# PE P-16:0_18:2

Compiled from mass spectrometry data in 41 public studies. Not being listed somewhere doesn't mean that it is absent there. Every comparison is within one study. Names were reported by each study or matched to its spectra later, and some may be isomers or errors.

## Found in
- blood plasma (Homo sapiens): 6 studies
- blood plasma (Mus musculus): 5 studies
- liver (Mus musculus): 4 studies
- blood serum (Homo sapiens): 2 studies
- heart (Mus musculus): 2 studies
- ear skin (Mus musculus): 2 studies
- feces (Mus musculus): 2 studies
- whole body (Haemonchus contortus): 1 study
- HEK293 cells (Homo sapiens): 1 study
- dried blood spots (Homo sapiens): 1 study
- breast milk (Homo sapiens): 1 study
- subcutaneous adipose tissue (Homo sapiens): 1 study
- visceral adipose tissue (Homo sapiens): 1 study
- HCT116 spheroids (Homo sapiens): 1 study
- HT-29 spheroids (Homo sapiens): 1 study
- aortic valve (Homo sapiens): 1 study
- U2OS cells (Homo sapiens): 1 study
- MCF-7 cells (Homo sapiens): 1 study
- T-47D cells (Homo sapiens): 1 study
- A549 cells (Homo sapiens): 1 study
- HT-1080 cells (Homo sapiens): 1 study
- adrenal gland (Mus musculus): 1 study
- brown adipose tissue (Mus musculus): 1 study
- eye (Mus musculus): 1 study
- kidney (Mus musculus): 1 study
- skeletal muscle (Mus musculus): 1 study
- small intestine (Mus musculus): 1 study
- testis (Mus musculus): 1 study
- white adipose tissue (Mus musculus): 1 study
- cecal contents (Mus musculus): 1 study
- cecal contents (Mus musculus with Clostridioides difficile): 1 study
- bone marrow-derived macrophages (Mus musculus): 1 study
- embryonic fibroblasts (Mus musculus): 1 study
- lung airways (Mus musculus): 1 study
- inguinal adipose tissue (Mus musculus): 1 study
- perigonadal adipose tissue (Mus musculus): 1 study
- lung (Mus musculus): 1 study
- heart ventricle (Mus musculus): 1 study
- mPDAC1 cells (Mus musculus): 1 study
- pancreatic tumor cancer cells (Mus musculus): 1 study
- pancreatic cancer cells (Mus musculus): 1 study
- spinal cord (Mus musculus): 1 study
- brain (Mus musculus): 1 study
- spleen (Myotis lucifugus): 1 study
- spleen (Myotis lucifugus with Pseudogymnoascus destructans): 1 study
- white adipose tissue (Myotis lucifugus): 1 study

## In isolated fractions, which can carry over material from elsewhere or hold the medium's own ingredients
- skeletal muscle, mitochondria (Homo sapiens): 1 study
- heart, mitochondria (Mus musculus): 1 study
- kidney cortex, mitochondria (Rattus norvegicus): 1 study

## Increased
- doxycycline vs no doxycycline, full-length NRF2 construct [human A549 lung cancer cells with doxycycline-inducible NRF2 shRNA and rescue construct]: 1.5x (n=4)
- full-length NRF2 vs luciferase construct, both with doxycycline [human A549 lung cancer cells with doxycycline-inducible NRF2 shRNA and rescue construct]: 1.6x (n=4)
- alkylglycerol diet vs standard chow, in dilated cardiomyopathy [blood plasma of 26-week-old female mice]: 2.4x (n=7)
- alkylglycerol diet vs standard chow, in non-transgenic mice [blood plasma of 26-week-old female mice]: 1.9x (n=11)
- alkylglycerol diet vs standard chow, in dilated cardiomyopathy [blood plasma of 26-week-old male mice]: 2.3x (n=8)
- Crohn disease vs non-IBD controls [serum of adult people]: 2.7x (n=20)
- acetylated LDL preload vs untreated [bone marrow-derived macrophages from male C57BL/6J mice]: 2.1x (n=4)
- TLR2 ligand (48 h) vs untreated [bone marrow-derived macrophages from male C57BL/6J mice]: 2.8x (n=4)
- TLR4 ligand (48 h) vs untreated [bone marrow-derived macrophages from male C57BL/6J mice]: 1.7x (n=4)
- TLR7 ligand (48 h) vs untreated [bone marrow-derived macrophages from male C57BL/6J mice]: 6.9x (n=4); this study has 4 more such comparisons
- TLR2 ligand (24 h) vs untreated [bone marrow-derived macrophages differentiated in culture from C57BL/6J mice]: 1.6x (n=4)
- TLR7 ligand (24 h) vs untreated [bone marrow-derived macrophages differentiated in culture from C57BL/6J mice]: 2.2x (n=4)
- TLR9 ligand (24 h) vs untreated [bone marrow-derived macrophages differentiated in culture from C57BL/6J mice]: 1.9x (n=4)
- TLR2 ligand (48 h) vs untreated [bone marrow-derived macrophages differentiated in culture from C57BL/6J mice]: 2.7x (n=4); this study has 3 more such comparisons
- TLR2 ligand (48 h) vs untreated, wild type [bone marrow-derived macrophages from C57BL/6J mice]: 3.2x (n=4)
- TLR4 ligand (48 h) vs untreated, wild type [bone marrow-derived macrophages from C57BL/6J mice]: 1.9x (n=4)
- TLR2 ligand (48 h) vs untreated, TRIF knockout [bone marrow-derived macrophages from C57BL/6J mice]: 2.9x (n=4)
- TLR3 ligand (48 h) vs untreated, TRIF knockout [bone marrow-derived macrophages from C57BL/6J mice]: 1.6x (n=4)
- TLR4 ligand (48 h) vs untreated, TRIF knockout [bone marrow-derived macrophages from C57BL/6J mice]: 2.8x (n=3)
- TLR2 ligand (48 h) vs untreated [bone marrow-derived macrophages from C57BL/6J mice]: 2.7x (n=4)
- TLR4 ligand (48 h) vs untreated [bone marrow-derived macrophages from C57BL/6J mice]: 2x (n=4)
- TLR7 ligand (48 h) vs untreated [bone marrow-derived macrophages from C57BL/6J mice]: 3.4x (n=4)
- TLR9 ligand (48 h) vs untreated [bone marrow-derived macrophages from C57BL/6J mice]: 3.2x (n=4)
- TLR4 ligand vs untreated [bone marrow-derived macrophages from C57BL/6J mice, wild-type]: 3.2x (n=4)
- TLR4 ligand plus interferon-gamma vs untreated [bone marrow-derived macrophages from C57BL/6J mice, wild-type]: 2.1x (n=4)
- TLR4 ligand vs untreated, in IFNAR knockout cells [bone marrow-derived macrophages from C57BL/6J mice, IFNAR knockout]: 2.3x (n=4)
- Fads2 knockout vs wild type [brown adipose tissue of 8-10 week old male C57BL/6J mice]: 2.1x (n=3)
- 30 h after C. difficile challenge vs before challenge [cecal content of cefoperazone-treated adult C57BL/6 mice]: 2.1x (n=7)
- Fads2 knockout vs wild type [ear skin of 8-10 week old male C57BL/6J mice]: 2.1x (n=3)
- Fads2 knockout vs wild type [eye of 8-10 week old male C57BL/6J mice]: 3.4x (n=3)
- alkylglycerol diet vs standard chow, in dilated cardiomyopathy [ventricles of 26-week-old female mice]: 2.8x (n=7)
- alkylglycerol diet vs standard chow, in non-transgenic mice [ventricles of 26-week-old female mice]: 3.2x (n=11)
- alkylglycerol diet vs standard chow, in dilated cardiomyopathy [ventricles of 26-week-old male mice]: 3.3x (n=8)
- alkylglycerol diet vs standard chow, in non-transgenic mice [ventricles of 26-week-old male mice]: 3x (n=7)
- Fads2 knockout vs wild type [kidney of 8-10 week old male C57BL/6J mice]: 2.3x (n=3)
- Fads2 knockout vs wild type [liver of 8-10 week old male C57BL/6J mice]: 4.7x (n=3)
- acute 1% CCl4 vs olive oil control [liver of adult male mice]: 1.8x (n=6)
- acute 5% CCl4 vs olive oil control [liver of adult male mice]: 1.7x (n=6)
- palbociclib (200 nM, 7 days) vs DMSO [human MCF-7 breast cancer cells]: 2.1x (n=4)
- lipid-depleted vs lipid-replete serum, in TIFM [KrasG12D; Trp53-null mouse pancreatic ductal adenocarcinoma cells (mPDAC1) cultured in TIFM]: 2.4x (n=3)
- palbociclib (200 nM, 7 days) vs DMSO [human T-47D breast cancer cells]: 2x (n=4)
- Fads2 knockout vs wild type [testis of 8-10 week old male C57BL/6J mice]: 12x (n=3)

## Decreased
- db/db diabetic vs db/m control, both at daytime (ZT5) [EDTA blood plasma of 10-month-old male db/db mice vs EDTA blood plasma of 10-month-old male db/m mice]: 5.6x (n=4)
- db/db diabetic vs db/m control, both at night (ZT17) [EDTA blood plasma of 10-month-old male db/db mice vs EDTA blood plasma of 10-month-old male db/m mice]: 6.3x (n=3)
- streptozotocin-induced diabetes (16 weeks) vs non-diabetic vehicle [blood plasma of adult male FVB/NJ mice]: 1.5x (n=6)
- TLR3 ligand (48 h) vs untreated [bone marrow-derived macrophages from male C57BL/6J mice]: 1.5x (n=4)
- TLR3 ligand (48 h) vs untreated [bone marrow-derived macrophages differentiated in culture from C57BL/6J mice]: 2x (n=4)
- giredestrant (14 days) vs DMSO [human MCF-7 breast cancer cells]: 1.8x (n=4)

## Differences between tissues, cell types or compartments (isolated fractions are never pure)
- visceral vs subcutaneous adipose tissue, obese [Homo sapiens]: 2.9x higher (n=6)